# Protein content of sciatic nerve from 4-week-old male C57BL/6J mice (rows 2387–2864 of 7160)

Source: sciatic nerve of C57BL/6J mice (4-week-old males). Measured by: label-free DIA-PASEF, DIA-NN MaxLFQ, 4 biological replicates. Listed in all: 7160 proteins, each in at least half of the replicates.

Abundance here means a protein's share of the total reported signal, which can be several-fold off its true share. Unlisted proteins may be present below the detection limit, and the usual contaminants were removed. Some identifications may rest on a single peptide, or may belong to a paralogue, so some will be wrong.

Arhgef12 [Q8R4H2]: 47 ppm; Eif3g [Q9Z1D1]: 47 ppm; Eipr1 [Q8K0G5]: 47 ppm; Pmpca [Q9DC61]: 47 ppm; Rock2 [P70336]: 47 ppm; Safb [D3YXK2]: 47 ppm; Paip1 [Q8VE62]: 47 ppm; Sh3pxd2a/Sh3pxd2b [O89032]: 47 ppm; Paox [Q8C0L6]: 47 ppm; Cpn2 [Q9DBB9]: 47 ppm; Wipi2 [Q80W47]: 47 ppm; Ehbp1 [Q69ZW3]: 47 ppm; Ndufs6 [P52503]: 47 ppm; Plcb1 [Q9Z1B3]: 47 ppm; Abr [Q5SSL4]: 46 ppm; Dctn5 [Q9QZB9]: 46 ppm; Afap1l2 [Q5DTU0]: 46 ppm.
Cryz [P47199]: 46 ppm; Tecpr1 [Q80VP0]: 46 ppm; Cds2 [Q99L43]: 46 ppm; Hcfc1 [Q61191]: 46 ppm; Prrc1 [Q3UPH1]: 46 ppm; Ago2 [Q8CJG0]: 46 ppm; Fsd1l [Q8BYN5]: 46 ppm; Rabep1 [O35551]: 46 ppm; Rpl37a [P61514]: 46 ppm; Lrpprc [Q6PB66]: 46 ppm; Naprt [Q8CC86]: 46 ppm; C1qa [P98086]: 46 ppm; Fam234a [Q8C0Z1]: 46 ppm; Ldb3 [Q9JKS4]: 46 ppm; Tbcc [Q8VCN9]: 46 ppm; Pcnp [Q6P8I4]: 46 ppm; Ubl5 [Q9EPV8]: 46 ppm.
Snf8 [Q9CZ28]: 46 ppm; Snx18 [Q91ZR2]: 46 ppm; Rap2b [P61226]: 46 ppm; Mesd [Q9ERE7]: 46 ppm; Dguok [Q9QX60]: 46 ppm; Eftud2 [O08810]: 46 ppm; Ssr3 [Q9DCF9]: 46 ppm; Mtr [A6H5Y3]: 46 ppm; Them4 [Q3UUI3]: 46 ppm; Rbp4 [Q00724]: 46 ppm; Top1 [Q04750]: 46 ppm; Bzw2: 46 ppm; Ptgfrn [Q9WV91]: 46 ppm; H6pd [Q8CFX1]: 46 ppm; Mta2 [Q9R190]: 46 ppm; Ranbp3 [Q9CT10]: 45 ppm; Slc1a5 [P51912]: 45 ppm.
Pycr3 [Q9DCC4]: 45 ppm; Isyna1 [Q9JHU9]: 45 ppm; Nhsl1 [Q8CAF4]: 45 ppm; Ppp1r2 [Q9DCL8]: 45 ppm; Map2k2 [Q63932]: 45 ppm; Frk [Q922K9]: 45 ppm; Aldh18a1 [Q9Z110]: 45 ppm; Atp6v0c [P63082]: 45 ppm; Inpp5a [Q7TNC9]: 45 ppm; Ldah [Q8BVA5]: 45 ppm; Nt5c2 [Q3V1L4]: 45 ppm; Kif3b/Kif3c [Q61771]: 45 ppm; Syn1 [O88935]: 45 ppm; Yjefn3 [F6W8I0]: 45 ppm; Cybc1 [Q3TYS2]: 45 ppm; Trappc5 [Q9CQA1]: 45 ppm; Lypla2 [Q9WTL7]: 45 ppm.
Rp2 [Q9EPK2]: 45 ppm; Pdlim1 [O70400]: 45 ppm; Bckdha [P50136]: 45 ppm; Shtn1 [Q8K2Q9]: 44 ppm; Sun2 [Q8BJS4]: 44 ppm; Ston1 [Q8CDJ8]: 44 ppm; Myadm [O35682]: 44 ppm; Pi4ka [E9Q3L2]: 44 ppm; Cobll1 [Q3UMF0]: 44 ppm; Lox [P28301]: 44 ppm; Abca8b [Q8K440]: 44 ppm; Ppil1 [Q9D0W5]: 44 ppm; Ier3ip1 [Q9CR20]: 44 ppm; Ufl1 [Q8CCJ3]: 44 ppm; Fam98b [Q80VD1]: 44 ppm; Cdh5 [P55284]: 44 ppm; Vamp3 [P63024]: 44 ppm.
Rassf2 [Q8BMS9]: 44 ppm; Ube3a [O08759]: 44 ppm; Scrib [Q80U72]: 44 ppm; Ppih [Q9D868]: 44 ppm; F10 [O88947]: 44 ppm; Hacd3 [Q8K2C9]: 44 ppm; Pex5l [Q8C437]: 44 ppm; Nck2 [O55033]: 44 ppm; Ddx46 [Q569Z5]: 44 ppm; Abca9 [Q8K449]: 44 ppm; Ugt1a6/Ugt1a7 [Q64435]: 44 ppm; Vps45 [P97390]: 44 ppm; Rab8a [P55258]: 44 ppm; Mtx2 [O88441]: 44 ppm; Armh3 [Q6PD19]: 43 ppm; Sec63 [Q8VHE0]: 43 ppm; Mapk10/Mapk8/Mapk9 [Q61831]: 43 ppm.
Ecpas [Q6PDI5]: 43 ppm; Slc4a4 [O88343]: 43 ppm; Frzb [P97401]: 43 ppm; Mtx1 [P47802]: 43 ppm; Sumo1 [P63166]: 43 ppm; Armc10 [Q9D0L7]: 43 ppm; Sod3 [O09164]: 43 ppm; Clns1a [Q61189]: 43 ppm; Camk1/Camk1d [Q91YS8]: 43 ppm; Lsmem1 [Q3UQS2]: 43 ppm, found in 3 of 4; Cpe [Q00493]: 43 ppm; Atad1 [Q9D5T0]: 43 ppm; Diaph2 [O70566]: 43 ppm; Ubr4 [A2AN08]: 43 ppm; Ephx2 [P34914]: 43 ppm; Cul4a [Q3TCH7]: 43 ppm; C8b [Q8BH35]: 43 ppm.
Zadh2: 43 ppm; Svs5 [P30933]: 43 ppm; Hdgfl2 [Q3UMU9]: 43 ppm; Inf2 [Q0GNC1]: 43 ppm; Clstn1 [Q9EPL2]: 43 ppm; Hook3 [Q8BUK6]: 43 ppm; Aldh3a1/Aldh3a2 [P47739]: 43 ppm; Mettl26 [Q9DCS2]: 43 ppm; Lgals9 [O08573]: 43 ppm; Ilvbl [Q8BU33]: 42 ppm; Top2b [Q64511]: 42 ppm; Usp7 [Q6A4J8]: 42 ppm; Slc12a4 [Q9JIS8]: 42 ppm; Popdc3 [Q9ES81]: 42 ppm, found in 3 of 4; Ythdf1/Ythdf2/Ythdf3 [P59326]: 42 ppm; Drg1 [P32233]: 42 ppm; Marcksl1 [P28667]: 42 ppm.
Sorcs1 [Q9JLC4]: 42 ppm; Sptlc2 [P97363]: 42 ppm; Lyn [P25911]: 42 ppm; Man2c1 [Q91W89]: 42 ppm; Itpr1/Itpr2/Itpr3 [P11881]: 42 ppm; Manf [Q9CXI5]: 42 ppm; Hnrnpul1 [Q8VDM6]: 42 ppm; Hip1 [Q8VD75]: 42 ppm; Dctn6 [Q9WUB4]: 42 ppm; Dock6/Dock7 [Q8VDR9]: 42 ppm; Prkag1/Prkag2 [O54950]: 42 ppm; Mup20 [Q5FW60]: 42 ppm; Gapvd1 [Q6PAR5]: 42 ppm; Ppp1r18 [Q8BQ30]: 42 ppm; Gmpr [Q9DCZ1]: 42 ppm; Map2k3/Map2k6 [O09110]: 42 ppm; Hdac1/Hdac2 [O09106]: 42 ppm.
Tprg1l [Q9DBS2]: 42 ppm; Trnt1 [Q8K1J6]: 42 ppm; Mpzl1 [Q3TEW6]: 42 ppm; Cd2bp2 [Q9CWK3]: 42 ppm; Stx6 [Q9JKK1]: 42 ppm; Creld2 [Q9CYA0]: 42 ppm; Snrpe [P62305]: 42 ppm; Urod [P70697]: 42 ppm; Cpsf6 [Q6NVF9]: 42 ppm; Srsf9 [Q9D0B0]: 42 ppm; Rcc1 [Q8VE37]: 41 ppm; Stub1 [Q9WUD1]: 41 ppm; Ppm1l [Q8BHN0]: 41 ppm; Myl9 [Q9CQ19]: 41 ppm; Prkaa1 [Q5EG47]: 41 ppm; Dpp8 [Q80YA7]: 41 ppm; Abhd16a [Q9Z1Q2]: 41 ppm.
Rab23 [P35288]: 41 ppm; Nek9 [Q8K1R7]: 41 ppm; Mtmr2 [Q9Z2D1]: 41 ppm; Msra [Q9D6Y7]: 41 ppm; Rimkla [Q6PFX8]: 41 ppm; Lgalsl [Q8VED9]: 41 ppm; Abca6/Abca9 [Q8K441]: 41 ppm; Adam17 [Q9Z0F8]: 41 ppm; Fdx1 [P46656]: 41 ppm; Gale [Q8R059]: 41 ppm; Prpsap2 [Q8R574]: 41 ppm; Ifitm3 [Q9CQW9]: 41 ppm; Pcsk1n [Q9QXV0]: 41 ppm; Usp15 [Q8R5H1]: 41 ppm; Slc9a3r2: 41 ppm; Gfm1 [Q8K0D5]: 41 ppm; Gphn [Q8BUV3]: 41 ppm.
Palld [Q9ET54]: 41 ppm; Pxdn [Q3UQ28]: 41 ppm; Tbc1d22a [Q8R5A6]: 41 ppm; Rgs3 [Q9DC04]: 41 ppm; Kdsr [Q6GV12]: 41 ppm; Scrn2 [Q8VCA8]: 41 ppm; Cd59a [O55186]: 40 ppm; Plxnb2 [B2RXS4]: 40 ppm; Sdcbp [O08992]: 40 ppm; Gtf2i [Q9ESZ8]: 40 ppm; Vps33a [Q9D2N9]: 40 ppm; Gmpr2 [Q99L27]: 40 ppm; Serpina3m [Q03734]: 40 ppm; Fxr1 [Q61584]: 40 ppm; Ccdc106 [Q3ULM0]: 40 ppm; Get4 [Q9D1H7]: 40 ppm; Trappc6b [Q9D289]: 40 ppm.
Wipi1 [Q8R3E3]: 40 ppm; Me2 [Q99KE1]: 40 ppm; Slc27a4 [Q91VE0]: 40 ppm; Elovl1 [Q9JLJ5]: 40 ppm; Aebp1 [Q640N1]: 40 ppm; Cdc37l1 [Q9CZP7]: 40 ppm; Nudt14 [Q9D142]: 40 ppm; Cog5 [Q8C0L8]: 40 ppm; Znf207 [Q9JMD0]: 40 ppm; Lsamp [Q8BLK3]: 40 ppm; Rogdi [Q3TDK6]: 40 ppm; Vps16 [Q920Q4]: 40 ppm; Ppp2r2d [Q925E7]: 40 ppm; Prune2 [Q52KR3]: 40 ppm; Efnb1 [P52795]: 40 ppm; Fis1 [Q9CQ92]: 40 ppm; Gnb4 [P29387]: 40 ppm.
Cbx1 [P83917]: 40 ppm; Ubl3 [Q9Z2M6]: 40 ppm; Nudt4 [Q8R2U6]: 40 ppm; Mogs [Q80UM7]: 40 ppm; Arsa [P50428]: 40 ppm; Unc119b [Q8C4B4]: 40 ppm; Nxn [P97346]: 40 ppm; Acbd3 [Q8BMP6]: 40 ppm; Pdia5 [Q921X9]: 40 ppm; Gbp2 [Q9Z0E6]: 40 ppm; Wdr7 [Q920I9]: 40 ppm; P4ha2 [Q60716]: 40 ppm; Eif1/Eif1b [P48024]: 39 ppm; Fads6 [Q80UG1]: 39 ppm; Exoc5 [Q3TPX4]: 39 ppm; Gnaz [O70443]: 39 ppm; Atp9a [O70228]: 39 ppm.
Stat5a/Stat5b [P42230]: 39 ppm; Tpr [F6ZDS4]: 39 ppm; Tex264 [E9Q137]: 39 ppm; Pdgfrb [P05622]: 39 ppm; C1qb [P14106]: 39 ppm; Cdc5l [Q6A068]: 39 ppm; Tspan8 [Q8R3G9]: 39 ppm; Agpat2 [Q8K3K7]: 39 ppm; Impact [O55091]: 39 ppm; Sema3b [Q62177]: 39 ppm; Btrc/Fbxw11 [Q3ULA2]: 39 ppm; Cirbp [P60824]: 39 ppm; Pitpnc1 [Q8K4R4]: 39 ppm; Stat6 [P52633]: 39 ppm; Stim1 [P70302]: 39 ppm; Orm1/Orm2 [Q60590]: 39 ppm; Mrc2 [Q64449]: 39 ppm.
Pggt1b [Q8BUY9]: 39 ppm; Snap29 [Q9ERB0]: 39 ppm; Cfap410 [Q8C6G1]: 39 ppm; Sptlc1 [O35704]: 39 ppm; Fbln1 [Q08879]: 39 ppm; Pon1 [P52430]: 39 ppm; Gdap1 [O88741]: 39 ppm; C9 [P06683]: 39 ppm; Dynll2 [Q9D0M5]: 39 ppm; Osbp [Q3B7Z2]: 39 ppm; Timm44 [O35857]: 39 ppm; Eri3 [Q8C460]: 39 ppm; Dock1 [Q8BUR4]: 39 ppm; Arfgap3 [Q9D8S3]: 38 ppm; Src [P05480]: 38 ppm; Vps11 [Q91W86]: 38 ppm; Pip5k1a/Pip5k1c [P70182]: 38 ppm.
Crot [Q9DC50]: 38 ppm; Alg5 [Q9DB25]: 38 ppm; Ak5 [Q920P5]: 38 ppm; Magi2 [Q9WVQ1]: 38 ppm; Trip10 [Q8CJ53]: 38 ppm; Banf1 [O54962]: 38 ppm; Atxn2 [O70305]: 38 ppm; Ankfy1 [Q810B6]: 38 ppm; Syngr1 [O55100]: 38 ppm; Lnpep [Q8C129]: 38 ppm; Acin1 [Q9JIX8]: 38 ppm; Cacna2d1 [O08532]: 38 ppm; Mapk14 [P47811]: 38 ppm; Antxr2 [Q6DFX2]: 38 ppm; Dennd10 [Q9D8N2]: 38 ppm; Them6 [Q80ZW2]: 38 ppm; Copz2 [Q9JHH9]: 38 ppm.
Tbcel [Q8C5W3]: 38 ppm; Gak [Q99KY4]: 38 ppm; Nrdc [Q8BHG1]: 38 ppm; Dnaja4 [Q9JMC3]: 38 ppm; Crabp2 [P22935]: 38 ppm; Prkg1 [P0C605]: 38 ppm; Fcgrt [Q61559]: 38 ppm; Uaca [Q8CGB3]: 38 ppm; Cfap20 [Q8BTU1]: 38 ppm; Cfap36 [Q8C6E0]: 38 ppm; RtcA [Q9D7H3]: 38 ppm; Gnl1 [P36916]: 38 ppm; Ccdc124 [Q9D8X2]: 38 ppm; Poglut1 [Q8BYB9]: 38 ppm; Pitrm1 [Q8K411]: 38 ppm; Magi1 [Q6RHR9]: 38 ppm; Nol3 [Q9D1X0]: 38 ppm.
Stk38 [Q91VJ4]: 38 ppm; Rmdn3 [Q3UJU9]: 38 ppm; Triobp [Q99KW3]: 38 ppm; Akt3 [Q9WUA6]: 37 ppm; Ssbp1 [Q9CYR0]: 37 ppm; Stmn3 [O70166]: 37 ppm; Rab2b [P59279]: 37 ppm; Lsm4 [Q9QXA5]: 37 ppm; Sorcs2 [Q9EPR5]: 37 ppm; Lyz2 [P08905]: 37 ppm; Dpp10/Dpp6 [Q6NXK7]: 37 ppm; Septin5 [Q9Z2Q6]: 37 ppm; Atp1b2 [P14231]: 37 ppm; Znf462 [B1AWL2]: 37 ppm; Ppp6c [Q9CQR6]: 37 ppm; Rab11fip5 [Q8R361]: 37 ppm; Selenom [Q8VHC3]: 37 ppm.
Ephb6 [O08644]: 37 ppm; Cuta [Q9CQ89]: 37 ppm; Cend1 [Q9JKC6]: 37 ppm; Ndrg3 [Q9QYF9]: 37 ppm; Pycr1/Pycr2 [Q922W5]: 37 ppm; Stx2 [Q00262]: 37 ppm; Dpp9 [Q8BVG4]: 37 ppm; Ptpn23 [Q6PB44]: 37 ppm; Kif3a [P28741]: 37 ppm; Rab29/Rab32/Rab38 [Q91YQ1]: 37 ppm; Tmf1 [B9EKI3]: 37 ppm; Adam22 [Q9R1V6]: 37 ppm; Ufm1 [P61961]: 37 ppm; Dhh [Q61488]: 37 ppm; Rad21 [Q61550]: 37 ppm; Cpn1 [Q9JJN5]: 37 ppm; Yap1 [P46938]: 37 ppm.
Art4 [Q9CRA0]: 37 ppm; Padi2 [Q08642]: 37 ppm; Ptgis [O35074]: 36 ppm; Thtpa [Q8JZL3]: 36 ppm; Sf1 [Q64213]: 36 ppm; Cd63 [P41731]: 36 ppm; Aifm2 [Q8BUE4]: 36 ppm; Pbdc1 [Q9D0B6]: 36 ppm; P3h1 [Q3V1T4]: 36 ppm; Gng12 [Q9DAS9]: 36 ppm; Ipo9 [Q91YE6]: 36 ppm; Epm2aip1 [Q8VEH5]: 36 ppm; Dip2b [Q3UH60]: 36 ppm; Gpld1 [O70362]: 36 ppm; Clybl [Q8R4N0]: 36 ppm; Cbx5 [Q61686]: 36 ppm; Cryl1 [Q99KP3]: 36 ppm.
Tomm40 [Q9QYA2]: 36 ppm; Tmem263 [Q9DAM7]: 36 ppm; Nln [Q91YP2]: 36 ppm; Mrps36: 36 ppm; Ldlr [P35951]: 36 ppm; Ccser2 [Q3UHI0]: 36 ppm; Cemip2 [Q5FWI3]: 36 ppm; Ibtk [Q6ZPR6]: 36 ppm; Plod1 [Q9R0E2]: 36 ppm; Dnaja3 [Q99M87]: 36 ppm; RO60 [O08848]: 36 ppm; Ppip5k1/Ppip5k2 [A2ARP1]: 36 ppm; Igbp1 [Q61249]: 36 ppm; Gas2l3 [Q3UWW6]: 36 ppm; Gusb [P12265]: 36 ppm; Mindy1 [Q76LS9]: 36 ppm; Rap1b [Q99JI6]: 36 ppm.
Cdk13/Cdk14/Cdk16/… [Q69ZA1]: 36 ppm; Ptk2 [P34152]: 36 ppm; Rasa3 [Q60790]: 36 ppm; Eif2b4 [Q61749]: 36 ppm; Dysf [Q9ESD7]: 36 ppm; Mark1/Mark3 [Q8VHJ5]: 36 ppm; C5 [P06684]: 36 ppm; Tmem33 [Q9CR67]: 36 ppm; Myof [Q69ZN7]: 36 ppm; Ttn [A2ASS6]: 36 ppm; Agpat1 [O35083]: 36 ppm; Ccdc102a [Q3TMW1]: 35 ppm; Osbpl3 [Q9DBS9]: 35 ppm; Dusp8 [O09112]: 35 ppm; Ncs1 [Q8BNY6]: 35 ppm; Nceh1 [Q8BLF1]: 35 ppm; Marcks [P26645]: 35 ppm.
Gstt2 [Q61133]: 35 ppm; Mgst3 [Q9CPU4]: 35 ppm; Faf1 [P54731]: 35 ppm; Aox3/Xdh [G3X982]: 35 ppm; Brsk2 [Q69Z98]: 35 ppm; Vps52 [Q8C754]: 35 ppm; Mfap2 [P55002]: 35 ppm; Agrn [A2ASQ1]: 35 ppm; Gcn1 [E9PVA8]: 35 ppm; Hid1 [Q8R1F6]: 35 ppm; Wdr37 [Q8CBE3]: 35 ppm; Hdgfl3 [Q9JMG7]: 35 ppm; Ngfr [Q9Z0W1]: 35 ppm; Lrrfip2 [Q91WK0]: 35 ppm; Fcho2 [Q3UQN2]: 35 ppm; Impdh2 [P24547]: 35 ppm; Atg4b [Q8BGE6]: 35 ppm.
Alox5ap [P30355]: 35 ppm; Lsm12 [Q9D0R8]: 35 ppm; Poglut3 [G5E897]: 35 ppm; Cops7b [Q8BV13]: 35 ppm; Tor1aip2: 35 ppm; Ap3m1/Ap3m2 [Q9JKC8]: 35 ppm; Itch [Q8C863]: 35 ppm; Rhot1 [Q8BG51]: 35 ppm; Pla2g7 [Q60963]: 35 ppm; Chchd6 [Q91VN4]: 35 ppm; Suclg2 [Q9Z2I8]: 35 ppm; Afg3l2 [Q8JZQ2]: 35 ppm; Lamtor2 [Q9JHS3]: 35 ppm; Pex5 [O09012]: 35 ppm; Cdc42bpb [Q7TT50]: 35 ppm; Golga2 [Q921M4]: 35 ppm; Bst2 [Q8R2Q8]: 35 ppm.
Kcmf1 [Q80UY2]: 35 ppm; Srgap1/Srgap2 [Q91Z69]: 35 ppm; Nek1 [P51954]: 35 ppm; Atp13a1 [Q9EPE9]: 35 ppm; Tfrc [Q62351]: 34 ppm; Pip4k2c [Q91XU3]: 34 ppm; Galnt2 [Q6PB93]: 34 ppm; Cntn2 [Q61330]: 34 ppm; Eps15 [P42567]: 34 ppm; Gns [Q8BFR4]: 34 ppm; Rabgef1 [Q9JM13]: 34 ppm; Septin10 [Q8C650]: 34 ppm; Aldh3b1/Aldh3b2 [Q80VQ0]: 34 ppm; Ddi2 [A2ADY9]: 34 ppm; Chd4 [Q6PDQ2]: 34 ppm; Alg2 [Q9DBE8]: 34 ppm; Trappc2l [Q9JME7]: 34 ppm.
Eif2b5 [Q8CHW4]: 34 ppm; Mien1 [Q9CQ86]: 34 ppm; Rbbp7 [Q60973]: 34 ppm; Ranbp9 [P69566]: 34 ppm; Epb42 [P49222]: 34 ppm; Pik3r1/Pik3r2 [P26450]: 34 ppm; Zbtb8os [Q505B7]: 34 ppm; Septin6 [Q9R1T4]: 34 ppm; Snap47 [Q8R570]: 34 ppm; Ndufb6 [Q3UIU2]: 34 ppm; Ccdc25 [Q78PG9]: 34 ppm; Usp47 [Q8BY87]: 34 ppm; Golga3 [P55937]: 34 ppm; Fech [P22315]: 34 ppm; Myo1e [E9Q634]: 34 ppm; Ostc [Q78XF5]: 34 ppm; Cdc16 [Q8R349]: 34 ppm.
Nf1 [Q04690]: 34 ppm; Acsl3 [Q9CZW4]: 34 ppm; Uchl5 [Q9WUP7]: 34 ppm; Eml4 [Q3UMY5]: 34 ppm; Itgb3 [O54890]: 34 ppm; Dnajc11 [Q5U458]: 34 ppm; Pald1 [P70261]: 34 ppm; Ccdc43 [Q9CR29]: 34 ppm; Sdf2 [Q9DCT5]: 34 ppm; Cep170 [Q6A065]: 34 ppm; Trim32 [Q8CH72]: 34 ppm; Rab12 [P35283]: 34 ppm; Smad2 [Q62432]: 34 ppm; Itgb8 [Q0VBD0]: 34 ppm; Ampd2 [Q9DBT5]: 34 ppm; Abcf2 [Q99LE6]: 34 ppm; Ppp2r5a [Q6PD03]: 34 ppm.
Map1lc3b [Q9CQV6]: 33 ppm; Crppa [Q5RJG7]: 33 ppm.